== Proteome of control mouse cerebellum at a young age [1-501 of 6012] ==

Cerebellum was collected from control mice aged one or two months. These animals served as controls for mice with a conditional knockout of adaptor protein complex 2 (AP-2), a clathrin adaptor needed for endocytosis at the plasma membrane and at synapses. Proteins were measured by label-free data-independent acquisition mass spectrometry.

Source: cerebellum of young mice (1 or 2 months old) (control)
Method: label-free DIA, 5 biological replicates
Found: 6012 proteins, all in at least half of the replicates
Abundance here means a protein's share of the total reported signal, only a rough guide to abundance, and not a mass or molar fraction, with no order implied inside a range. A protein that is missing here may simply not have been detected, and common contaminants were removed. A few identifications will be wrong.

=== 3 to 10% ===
gene	protein
H2ac15	Histone H2A type 1-K

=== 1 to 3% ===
gene	description
Atp1a3	Sodium/potassium-transporting ATPase subunit alpha-3
Atp5f1a	ATP synthase F(1) complex subunit alpha, mitochondrial
Atp5f1b	ATP synthase F(1) complex catalytic subunit beta, mitochondrial
Ckb	Creatine kinase B-type
Eef1a2	Elongation factor 1-alpha 2
Plp1	Myelin proteolipid protein

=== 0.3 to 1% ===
gene_name	name
Aco2	Aconitate hydratase, mitochondrial
Actb/Actg1	Actin, cytoplasmic 1
Atp1a1	Sodium/potassium-transporting ATPase subunit alpha-1
Atp1b1	Sodium/potassium-transporting ATPase subunit beta-1
Atp5po	ATP synthase peripheral stalk subunit OSCP, mitochondrial
Ckmt1	Creatine kinase U-type, mitochondrial
Cox6c	Cytochrome c oxidase subunit 6C
Dnm1	Dynamin-1
Dpysl2	Dihydropyrimidinase-related protein 2
Gapdh	Glyceraldehyde-3-phosphate dehydrogenase
Got1	Aspartate aminotransferase, cytoplasmic
H1-2	Histone H1.2
H4c1	Histone H4
Ldhb	L-lactate dehydrogenase B chain
Macroh2a1	Core histone macro-H2A.1
Mdh1	Malate dehydrogenase, cytoplasmic
Mdh2	Malate dehydrogenase, mitochondrial
Ndrg2	Protein NDRG2
Pdha1	Pyruvate dehydrogenase E1 component subunit alpha, somatic form, mitochondrial
Pgk1	Phosphoglycerate kinase 1
Pkm	Pyruvate kinase PKM
Ppia	Peptidyl-prolyl cis-trans isomerase A
Prdx5	Peroxiredoxin-5, mitochondrial
Pvalb	Parvalbumin alpha
Slc25a4	ADP/ATP translocase 1
Slc25a5	ADP/ATP translocase 2
Stx1b	Syntaxin-1B
Stxbp1	Syntaxin-binding protein 1
Tuba4a	Tubulin alpha-4A chain
Tubb2b	Tubulin beta-2B chain
Tubb3	Tubulin beta-3 chain
Tubb4a	Tubulin beta-4A chain
Ywhae	14-3-3 protein epsilon
Ywhaz	14-3-3 protein zeta/delta

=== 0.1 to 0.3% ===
gene	name
Ahcyl1	S-adenosylhomocysteine hydrolase-like protein 1
Alb	Albumin
Aldoa	Fructose-bisphosphate aldolase A
Aldoc	Fructose-bisphosphate aldolase C
Amph	Amphiphysin
Anxa5	Annexin A5
Arf1	ADP-ribosylation factor 1
Arpc3	Actin-related protein 2/3 complex subunit 3
Atp1a2	Sodium/potassium-transporting ATPase subunit alpha-2
Atp2b2	Plasma membrane calcium-transporting ATPase 2
Atp5f1c	ATP synthase F(1) complex subunit gamma, mitochondrial
Atp5me	ATP synthase F(0) complex subunit e, mitochondrial
Atp6v0a1	V-type proton ATPase 116 kDa subunit a 1
Atp6v1a	V-type proton ATPase catalytic subunit A
Calb1	Calbindin
Calb2	Calretinin
Calm1/Calm2/Calm3	Calmodulin-1
Cfl1	Cofilin-1
Cltc	Clathrin heavy chain 1
Cnp	2',3'-cyclic-nucleotide 3'-phosphodiesterase
Cox4i1	Cytochrome c oxidase subunit 4 isoform 1, mitochondrial
Cox6b1	Cytochrome c oxidase subunit 6B1
Cox7a2	Cytochrome c oxidase subunit 7A2, mitochondrial
Cycs	Cytochrome c, somatic
Ddx39b	Spliceosome RNA helicase Ddx39b
Dld	Dihydrolipoyl dehydrogenase, mitochondrial
Dnm1l	Dynamin-1-like protein
Dnm3	Dynamin-3
Eno1	Alpha-enolase
Eno2	Gamma-enolase
Fabp3	Fatty acid-binding protein, heart
Fh	Fumarate hydratase, mitochondrial
Gatd3	Glutamine amidotransferase-like class 1 domain-containing protein 3, mitochondrial
Gdi1	Rab GDP dissociation inhibitor alpha
Gfap	Glial fibrillary acidic protein
Glo1	Lactoylglutathione lyase
Glud1	Glutamate dehydrogenase 1, mitochondrial
Glul	Glutamine synthetase
Gnao1	Guanine nucleotide-binding protein G(o) subunit alpha
Gnb1	Guanine nucleotide-binding protein G(I)/G(S)/G(T) subunit beta-1
Got2	Aspartate aminotransferase, mitochondrial
Gpd1	Glycerol-3-phosphate dehydrogenase [NAD(+)], cytoplasmic
Gpi	Glucose-6-phosphate isomerase
Gpm6a	Neuronal membrane glycoprotein M6-a
Gstm1	Glutathione S-transferase Mu 1
H1-5	Histone H1.5
H2az1	Histone H2A.Z
H2bu2	H2B.U histone 2
Hk1	Hexokinase-1
Hnrnpu	Heterogeneous nuclear ribonucleoprotein U
Hsp90aa1	Heat shock protein HSP 90-alpha
Hsp90ab1	Heat shock protein HSP 90-beta
Hsp90b1	Endoplasmin
Hspa8	Heat shock cognate 71 kDa protein
Hspe1	10 kDa heat shock protein, mitochondrial
Ina	Alpha-internexin
Itpr1	Inositol 1,4,5-trisphosphate-gated calcium channel ITPR1
Ldha	L-lactate dehydrogenase A chain
Map6	Microtubule-associated protein 6
Mbp	Myelin basic protein
Mog	Myelin-oligodendrocyte glycoprotein
Mtco2	Cytochrome c oxidase subunit 2
Ncam1	Neural cell adhesion molecule 1
Nefl	Neurofilament light polypeptide
Nefm	Neurofilament medium polypeptide
Nme2	Nucleoside diphosphate kinase B
Nsf	Vesicle-fusing ATPase
Ogdh	2-oxoglutarate dehydrogenase complex component E1
Oxct1	Succinyl-CoA:3-ketoacid coenzyme A transferase 1, mitochondrial
Park7	Parkinson disease protein 7 homolog
Pdhb	Pyruvate dehydrogenase E1 component subunit beta, mitochondrial
Pgam1	Phosphoglycerate mutase 1
Phyhipl	Phytanoyl-CoA hydroxylase-interacting protein-like
Prdx1	Peroxiredoxin-1
Prdx2	Peroxiredoxin-2
Prdx3	Thioredoxin-dependent peroxide reductase, mitochondrial
Prdx6	Peroxiredoxin-6
Psap	Prosaposin
Pura	Transcriptional activator protein Pur-alpha
Qdpr	Dihydropteridine reductase
Rac1	Ras-related C3 botulinum toxin substrate 1
Rida	2-iminobutanoate/2-iminopropanoate deaminase
Rpl27a	Large ribosomal subunit protein uL15
Sdhb	Succinate dehydrogenase [ubiquinone] iron-sulfur subunit, mitochondrial
Septin7	Septin-7
Sfxn5	Sideroflexin-5
Slc1a3	Excitatory amino acid transporter 1
Slc4a4	Electrogenic sodium bicarbonate cotransporter 1
Snap91	Clathrin coat assembly protein AP180
Snca	Alpha-synuclein
Sod1	Superoxide dismutase [Cu-Zn]
Sod2	Superoxide dismutase [Mn], mitochondrial
Sptan1	Spectrin alpha chain, non-erythrocytic 1
Srsf3	Serine/arginine-rich splicing factor 3
Srsf4	Serine/arginine-rich splicing factor 4
Suclg1	Succinate--CoA ligase [ADP/GDP-forming] subunit alpha, mitochondrial
Syn1	Synapsin-1
Syngr1	Synaptogyrin-1
Syp	Synaptophysin
Syt2	Synaptotagmin-2
Tpi1	Triosephosphate isomerase
Tuba1c	Tubulin alpha-1C chain
Tufm	Elongation factor Tu, mitochondrial
Txn	Thioredoxin
Ube2n	Ubiquitin-conjugating enzyme E2 N
Ube2v2	Ubiquitin-conjugating enzyme E2 variant 2
Uchl1	Ubiquitin carboxyl-terminal hydrolase isozyme L1
Uqcrb	Cytochrome b-c1 complex subunit 7
Uqcrc1	Cytochrome b-c1 complex subunit 1, mitochondrial
Uqcrc2	Cytochrome b-c1 complex subunit 2, mitochondrial
Uqcrfs1	Cytochrome b-c1 complex subunit Rieske, mitochondrial
Vcp	Transitional endoplasmic reticulum ATPase
Vdac1	Non-selective voltage-gated ion channel VDAC1
Vdac2	Non-selective voltage-gated ion channel VDAC2
Vdac3	Non-selective voltage-gated ion channel VDAC3
Vsnl1	Visinin-like protein 1
Ywhag	14-3-3 protein gamma

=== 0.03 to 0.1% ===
gene_name	description
Abat	4-aminobutyrate aminotransferase, mitochondrial
Acadl	Long-chain specific acyl-CoA dehydrogenase, mitochondrial
Acat1	Acetyl-CoA acetyltransferase, mitochondrial
Acly	ATP-citrate synthase
Acot7	Cytosolic acyl coenzyme A thioester hydrolase
Acsbg1	Long-chain-fatty-acid--CoA ligase ACSBG1
Actbl2	Beta-actin-like protein 2
Actn4	Alpha-actinin-4
Add1	Alpha-adducin
Adh5	Alcohol dehydrogenase class-3
Agpat3	1-acyl-sn-glycerol-3-phosphate acyltransferase gamma
Ahcy	Adenosylhomocysteinase
Ak4	Adenylate kinase 4, mitochondrial
Akr1a1	Aldo-keto reductase family 1 member A1
Aldh1l1	Cytosolic 10-formyltetrahydrofolate dehydrogenase
Aldh2	Aldehyde dehydrogenase, mitochondrial
Aldh6a1	Methylmalonate-semialdehyde/malonate-semialdehyde dehydrogenase [acylating], mitochondrial
Ank2	Ankyrin-2
Anp32a	Acidic leucine-rich nuclear phosphoprotein 32 family member A
Anxa6	Annexin A6
Ap2a1	AP-2 complex subunit alpha-1
Ap2a2	AP-2 complex subunit alpha-2
Ap2b1	AP-2 complex subunit beta
Ap2m1	AP-2 complex subunit mu
Ap2s1	AP-2 complex subunit sigma
Apoa1	Apolipoprotein A-I
Apoe	Apolipoprotein E
Arhgdia	Rho GDP-dissociation inhibitor 1
Arpc1a	Actin-related protein 2/3 complex subunit 1A
Arpc2	Actin-related protein 2/3 complex subunit 2
Arpc4	Actin-related protein 2/3 complex subunit 4
Arpc5l	Actin-related protein 2/3 complex subunit 5-like protein
Aspscr1	Tether containing UBX domain for GLUT4
Asrgl1	Isoaspartyl peptidase/L-asparaginase
Atp1b2	Sodium/potassium-transporting ATPase subunit beta-2
Atp1b3	Sodium/potassium-transporting ATPase subunit beta-3
Atp2a2	Sarcoplasmic/endoplasmic reticulum calcium ATPase 2
Atp2b1	Plasma membrane calcium-transporting ATPase 1
Atp5if1	ATPase inhibitor, mitochondrial
Atp5mf	ATP synthase F(0) complex subunit f, mitochondrial
Atp5mg	ATP synthase F(0) complex subunit g, mitochondrial
Atp5mj	ATP synthase F(0) complex subunit j, mitochondrial
Atp5pb	ATP synthase peripheral stalk subunit b, mitochondrial
Atp5pd	ATP synthase peripheral stalk subunit d, mitochondrial
Atp5pf	ATP synthase peripheral stalk subunit F6, mitochondrial
Atp6v0d1	V-type proton ATPase subunit d 1
Atp6v1b2	V-type proton ATPase subunit B, brain isoform
Atp6v1d	V-type proton ATPase subunit D
Atp6v1e1	V-type proton ATPase subunit E 1
Atp6v1f	V-type proton ATPase subunit F
Atp6v1g2	V-type proton ATPase subunit G 2
Auh	Methylglutaconyl-CoA hydratase, mitochondrial
Bcan	Brevican core protein
Ca2	Carbonic anhydrase 2
Ca8	Carbonic anhydrase-related protein
Cadm3	Cell adhesion molecule 3
Cadm4	Cell adhesion molecule 4
Cadps	Calcium-dependent secretion activator 1
Calr	Calreticulin
Camk2b	Calcium/calmodulin-dependent protein kinase type II subunit beta
Camk2d	Calcium/calmodulin-dependent protein kinase type II subunit delta
Cand1	Cullin-associated NEDD8-dissociated protein 1
Canx	Calnexin
Capza2	F-actin-capping protein subunit alpha-2
Cbr1	Carbonyl reductase [NADPH] 1
Cct2	T-complex protein 1 subunit beta
Cct3	T-complex protein 1 subunit gamma
Cct8	T-complex protein 1 subunit theta
Cdc37	Hsp90 co-chaperone Cdc37
Cdc42	Cell division control protein 42 homolog
Cdipt	CDP-diacylglycerol--inositol 3-phosphatidyltransferase
Cdk16	Cyclin-dependent kinase 16
Celf2	CUGBP Elav-like family member 2
Cisd1	CDGSH iron-sulfur domain-containing protein 1
Clta	Clathrin light chain A
Cltb	Clathrin light chain B
Cmpk1	UMP-CMP kinase
Cndp2	Cytosolic non-specific dipeptidase
Cnrip1	CB1 cannabinoid receptor-interacting protein 1
Cntn1	Contactin-1
Coro1a	Coronin-1A
Cox5a	Cytochrome c oxidase subunit 5A, mitochondrial
Cox5b	Cytochrome c oxidase subunit 5B, mitochondrial
Cox6a1	Cytochrome c oxidase subunit 6A1, mitochondrial
Cplx2	Complexin-2
Crmp1	Dihydropyrimidinase-related protein 1
Cs	Citrate synthase, mitochondrial
Cse1l	Exportin-2
Ctsd	Cathepsin D
Cyc1	Cytochrome c1, heme protein, mitochondrial
Cyfip1	Cytoplasmic FMR1-interacting protein 1
Cyrib	CYFIP-related Rac1 interactor B
Dars1	Aspartate--tRNA ligase, cytoplasmic
Dbi	Acyl-CoA-binding protein
Ddah2	Putative hydrolase DDAH2
Ddt	D-dopachrome decarboxylase
Ddx5	Probable ATP-dependent RNA helicase DDX5
Dhx9	ATP-dependent RNA helicase A
Dlat	Dihydrolipoyllysine-residue acetyltransferase component of pyruvate dehydrogenase complex, mitochondrial
Dlg2	Disks large homolog 2
Dlst	Dihydrolipoyllysine-residue succinyltransferase component of 2-oxoglutarate dehydrogenase complex, mitochondrial
Dpp6	A-type potassium channel modulatory protein DPP6
Dpysl4	Dihydropyrimidinase-related protein 4
Dync1h1	Cytoplasmic dynein 1 heavy chain 1
Eef1a1	Elongation factor 1-alpha 1
Eef1b	Elongation factor 1-beta
Eef2	Elongation factor 2
Ehd1	EH domain-containing protein 1
Eif5a	Eukaryotic translation initiation factor 5A-1
Elob	Elongin-B
Erp29	Endoplasmic reticulum resident protein 29
Etfa	Electron transfer flavoprotein subunit alpha, mitochondrial
Etfb	Electron transfer flavoprotein subunit beta
Fabp7	Fatty acid-binding protein, brain
Fam162a	Protein FAM162A
Fasn	Fatty acid synthase
Fau	Ubiquitin-like FUBI-ribosomal protein eS30 fusion protein
Fus	RNA-binding protein FUS
Ganab	Neutral alpha-glucosidase AB
Gdi2	Rab GDP dissociation inhibitor beta
Gls	Glutaminase kidney isoform, mitochondrial
Gls2	Glutaminase liver isoform, mitochondrial
Gnai2	Guanine nucleotide-binding protein G(i) subunit alpha-2
Gng2	Guanine nucleotide-binding protein G(I)/G(S)/G(O) subunit gamma-2
Gpd2	Glycerol-3-phosphate dehydrogenase, mitochondrial
Gpr37l1	G-protein coupled receptor 37-like 1
Grid2	Glutamate receptor ionotropic, delta-2
Gsta4	Glutathione S-transferase A4
Gstp1	Glutathione S-transferase P 1
H2bc9/H2bc4	Histone H2B type 1-H
H3-5/H3c1/H3c2/…	Histone H3.3C
Hadha	Trifunctional enzyme subunit alpha, mitochondrial
Hadhb	Trifunctional enzyme subunit beta, mitochondrial
Hepacam	Hepatic and glial cell adhesion molecule
Hint1	Adenosine 5'-monophosphoramidase HINT1
Hnrnpa2b1	Heterogeneous nuclear ribonucleoproteins A2/B1
Hnrnpa3	Heterogeneous nuclear ribonucleoprotein A3
Hnrnpab	Heterogeneous nuclear ribonucleoprotein A/B
Hnrnpc	Heterogeneous nuclear ribonucleoproteins C1/C2
Hnrnpd	Heterogeneous nuclear ribonucleoprotein D0
Hnrnph1	Heterogeneous nuclear ribonucleoprotein H
Hnrnpk	Heterogeneous nuclear ribonucleoprotein K
Hnrnpm	Heterogeneous nuclear ribonucleoprotein M
Hnrnpul2	Heterogeneous nuclear ribonucleoprotein U-like protein 2
Homer3	Homer protein homolog 3
Hp1bp3	Heterochromatin protein 1-binding protein 3
Hpcal1	Hippocalcin-like protein 1
Hspa4l	Heat shock 70 kDa protein 4L
Hspa5	Endoplasmic reticulum chaperone BiP
Hspa9	Stress-70 protein, mitochondrial
Hspd1	60 kDa heat shock protein, mitochondrial
Idh3a	Isocitrate dehydrogenase [NAD] subunit alpha, mitochondrial
Idh3g	Isocitrate dehydrogenase [NAD] subunit gamma 1, mitochondrial
Igsf8	Immunoglobulin superfamily member 8
Immt	MICOS complex subunit Mic60
Impa1	Inositol monophosphatase 1
Khdrbs1	KH domain-containing, RNA-binding, signal transduction-associated protein 1
Khsrp	Far upstream element-binding protein 2
Kras	GTPase KRas
Lin7a	Protein lin-7 homolog A
Lin7c	Protein lin-7 homolog C
Lmna	Prelamin-A/C
Lmnb1	Lamin-B1
Lta4h	Leukotriene A-4 hydrolase
Lyn	Tyrosine-protein kinase Lyn
Lypla1	Acyl-protein thioesterase 1
Map1a	Microtubule-associated protein 1A
Map2k1	Dual specificity mitogen-activated protein kinase kinase 1
Mapk1	Mitogen-activated protein kinase 1
Mapk10	Mitogen-activated protein kinase 10
Mapt	Microtubule-associated protein tau
Matr3	Matrin-3
Mecp2	Methyl-CpG-binding protein 2
Msn	Moesin
Mtch2	Mitochondrial carrier homolog 2
Mtnd5	NADH-ubiquinone oxidoreductase chain 5
Myef2	Myelin expression factor 2
Myh10	Myosin-10
Myl6	Myosin light polypeptide 6
Myo5a	Unconventional myosin-Va
Napg	Gamma-soluble NSF attachment protein
Ndufa10	NADH dehydrogenase [ubiquinone] 1 alpha subcomplex subunit 10, mitochondrial
Ndufa13	NADH dehydrogenase [ubiquinone] 1 alpha subcomplex subunit 13
Ndufa4	Cytochrome c oxidase subunit NDUFA4
Ndufa5	NADH dehydrogenase [ubiquinone] 1 alpha subcomplex subunit 5
Ndufa8	NADH dehydrogenase [ubiquinone] 1 alpha subcomplex subunit 8
Ndufa9	NADH dehydrogenase [ubiquinone] 1 alpha subcomplex subunit 9, mitochondrial
Ndufab1	Acyl carrier protein, mitochondrial
Ndufb1	NADH dehydrogenase [ubiquinone] 1 beta subcomplex subunit 1
Ndufb3	NADH dehydrogenase [ubiquinone] 1 beta subcomplex subunit 3
Ndufb4	NADH dehydrogenase [ubiquinone] 1 beta subcomplex subunit 4
Ndufb8	NADH dehydrogenase [ubiquinone] 1 beta subcomplex subunit 8, mitochondrial
Ndufb9	NADH dehydrogenase [ubiquinone] 1 beta subcomplex subunit 9
Ndufc2	NADH dehydrogenase [ubiquinone] 1 subunit C2
Ndufs1	NADH-ubiquinone oxidoreductase 75 kDa subunit, mitochondrial
Ndufs2	NADH dehydrogenase [ubiquinone] iron-sulfur protein 2, mitochondrial
Ndufs4	NADH dehydrogenase [ubiquinone] iron-sulfur protein 4, mitochondrial
Ndufv1	NADH dehydrogenase [ubiquinone] flavoprotein 1, mitochondrial
Ndufv2	NADH dehydrogenase [ubiquinone] flavoprotein 2, mitochondrial
Nefh	Neurofilament heavy polypeptide
Nfasc	Neurofascin
Nipsnap1	Protein NipSnap homolog 1
Nme1	Nucleoside diphosphate kinase A
Npepps	Puromycin-sensitive aminopeptidase
Nptn	Neuroplastin
Oat	Ornithine aminotransferase, mitochondrial
Omg	Oligodendrocyte-myelin glycoprotein
Otub1	Ubiquitin thioesterase OTUB1
P4hb	Protein disulfide-isomerase
Pabpc1	Polyadenylate-binding protein 1
Pafah1b1	Platelet-activating factor acetylhydrolase IB subunit beta
Pafah1b2	Platelet-activating factor acetylhydrolase IB subunit alpha2
Palm	Paralemmin-1
Pc	Pyruvate carboxylase, mitochondrial
Pcbp1	Poly(rC)-binding protein 1
Pcbp2	Poly(rC)-binding protein 2
Pcp4	Calmodulin regulator protein PCP4
Pdhx	Pyruvate dehydrogenase protein X component, mitochondrial
Pdia3	Protein disulfide-isomerase A3
Pdxk	Pyridoxal kinase
Pebp1	Phosphatidylethanolamine-binding protein 1
Pfkm	ATP-dependent 6-phosphofructokinase, muscle type
Pfn1	Profilin-1
Pfn2	Profilin-2
Pgm1	Phosphoglucomutase-1
Pgp	Glycerol-3-phosphate phosphatase
Pgrmc1	Membrane-associated progesterone receptor component 1
Phb2	Prohibitin-2
Phgdh	D-3-phosphoglycerate dehydrogenase
Phyhip	Phytanoyl-CoA hydroxylase-interacting protein
Pitpnm1	Membrane-associated phosphatidylinositol transfer protein 1
Ppa1	Inorganic pyrophosphatase
Ppp1ca	Serine/threonine-protein phosphatase PP1-alpha catalytic subunit
Ppp2cb	Serine/threonine-protein phosphatase 2A catalytic subunit beta isoform
Ppp2r1a	Serine/threonine-protein phosphatase 2A 65 kDa regulatory subunit A alpha isoform
Ppp3ca	Protein phosphatase 3 catalytic subunit alpha
Prkcg	Protein kinase C gamma type
Prxl2a	Peroxiredoxin-like 2A
Psat1	Phosphoserine aminotransferase
Psip1	PC4 and SFRS1-interacting protein
Psma1	Proteasome subunit alpha type-1
Ptges3	Prostaglandin E synthase 3
Ptpa	Serine/threonine-protein phosphatase 2A activator
Purb	Transcriptional regulator protein Pur-beta
Pygb	Glycogen phosphorylase, brain form
Pygm	Glycogen phosphorylase, muscle form
Rab11b	Ras-related protein Rab-11B
Rab14	Ras-related protein Rab-14
Rab1a	Ras-related protein Rab-1A
Rab3a	Ras-related protein Rab-3A
Rab5a	Ras-related protein Rab-5A
Rab6b	Ras-related protein Rab-6B
Rab7a	Ras-related protein Rab-7a
Rack1	Small ribosomal subunit protein RACK1
Rala	Ras-related protein Ral-A
Ran	GTP-binding nuclear protein Ran
Rap1b	Ras-related protein Rap-1b
Rbbp4	Histone-binding protein RBBP4
Rhoa	Transforming protein RhoA
Rhob	Rho-related GTP-binding protein RhoB
Rpl21	Large ribosomal subunit protein eL21
Rpl22	Large ribosomal subunit protein eL22
Rpl23a	Large ribosomal subunit protein uL23
Rpl24	Large ribosomal subunit protein eL24
Rpl3	Large ribosomal subunit protein uL3
Rpl34	Large ribosomal subunit protein eL34
Rpl6	Large ribosomal subunit protein eL6
Rpl7a	Large ribosomal subunit protein eL8
Rpl8	Large ribosomal subunit protein uL2
Rps10	Small ribosomal subunit protein eS10
Rps12	Small ribosomal subunit protein eS12
Rps13	Small ribosomal subunit protein uS15
Rps16	Small ribosomal subunit protein uS9
Rps18	Small ribosomal subunit protein uS13
Rps20	Small ribosomal subunit protein uS10
Rps21	Small ribosomal subunit protein eS21
Rps25	Small ribosomal subunit protein eS25
Rps3	Small ribosomal subunit protein uS3
Rps3a	Small ribosomal subunit protein eS1
Rps4x	Small ribosomal subunit protein eS4
Rps9	Small ribosomal subunit protein uS4
Rtn3	Reticulon-3
S100b	Protein S100-B
Sdha	Succinate dehydrogenase [ubiquinone] flavoprotein subunit, mitochondrial
Selenbp1	Methanethiol oxidase
Septin11	Septin-11
Septin3	Neuronal-specific septin-3
Septin4	Septin-4
Septin8	Septin-8
Serpina1d	Alpha-1-antitrypsin 1-4
Serpinb1a	Leukocyte elastase inhibitor A
Sfpq	Splicing factor, proline- and glutamine-rich
Sfxn3	Sideroflexin-3
Sh3gl2	Endophilin-A1
Sirpa	Tyrosine-protein phosphatase non-receptor type substrate 1
Sirt2	NAD-dependent protein deacetylase sirtuin-2
Slc12a5	Solute carrier family 12 member 5
Slc17a7	Vesicular glutamate transporter 1
Slc1a2	Excitatory amino acid transporter 2
Slc25a11	Mitochondrial 2-oxoglutarate/malate carrier protein
Slc25a12	Electrogenic aspartate/glutamate antiporter SLC25A12, mitochondrial
Slc25a22	Mitochondrial glutamate carrier 1
Slc25a3	Solute carrier family 25 member 3
Slc3a2	Amino acid transporter heavy chain SLC3A2
Slc44a1	Choline transporter-like protein 1
Snap25	Synaptosomal-associated protein 25
Sptbn1	Spectrin beta chain, non-erythrocytic 1
Sri	Sorcin
Srsf1	Serine/arginine-rich splicing factor 1
Srsf2	Serine/arginine-rich splicing factor 2
Srsf7	Serine/arginine-rich splicing factor 7
Stip1	Stress-induced-phosphoprotein 1
Sucla2	Succinate--CoA ligase [ADP-forming] subunit beta, mitochondrial
Sv2a	Synaptic vesicle glycoprotein 2A
Sv2b	Synaptic vesicle glycoprotein 2B
Syn2	Synapsin-2
Syncrip	Heterogeneous nuclear ribonucleoprotein Q
Syngr3	Synaptogyrin-3
Synj1	Synaptojanin-1
Syt1	Synaptotagmin-1
Tagln3	Transgelin-3
Taldo1	Transaldolase
Tcp1	T-complex protein 1 subunit alpha
Thy1	Thy-1 membrane glycoprotein
Tkt	Transketolase
Tnr	Tenascin-R
Tpm3	Tropomyosin alpha-3 chain
Tst	Thiosulfate sulfurtransferase
Tubb4b	Tubulin beta-4B chain
Tubb5	Tubulin beta-5 chain
Txnl1	Thioredoxin-like protein 1
U2af2	Splicing factor U2AF 65 kDa subunit
Uba1	Ubiquitin-like modifier-activating enzyme 1
Uqcrq	Cytochrome b-c1 complex subunit 8
Usp5	Ubiquitin carboxyl-terminal hydrolase 5
Vamp1	Vesicle-associated membrane protein 1
Vapa	Vesicle-associated membrane protein-associated protein A
Vat1	Synaptic vesicle membrane protein VAT-1 homolog
Vim	Vimentin
Vps35	Vacuolar protein sorting-associated protein 35
Wdr1	WD repeat-containing protein 1
Yars1	Tyrosine--tRNA ligase, cytoplasmic
Ywhah	14-3-3 protein eta

The neuronal Na+/K+-ATPase alpha-3 subunit, synaptic proteins such as syntaxin-binding protein 1 and dynamin-1, and the myelin protein PLP1 rank high. Calbindin and parvalbumin point to Purkinje cells and cerebellar interneurons.